**Phosphoglycerate kinase (pgk), Bordetella pertussis [Q7VZB8]**

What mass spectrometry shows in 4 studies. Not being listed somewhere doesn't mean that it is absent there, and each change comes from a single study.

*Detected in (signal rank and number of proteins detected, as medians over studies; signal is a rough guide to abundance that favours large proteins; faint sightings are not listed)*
• cultured cells: rank 210 of 1500 (4 studies, 140 to 520)

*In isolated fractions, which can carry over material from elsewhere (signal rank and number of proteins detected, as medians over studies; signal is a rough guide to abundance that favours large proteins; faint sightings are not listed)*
• cultured cells, culture medium: rank 160 of 710 (1 study)

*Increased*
• 50 mM MgSO4 modulating conditions vs non-modulating conditions, in wild type, in Bordetella pertussis Tohama I cells grown in Stainer-Scholte medium: 1.8-fold (n=5)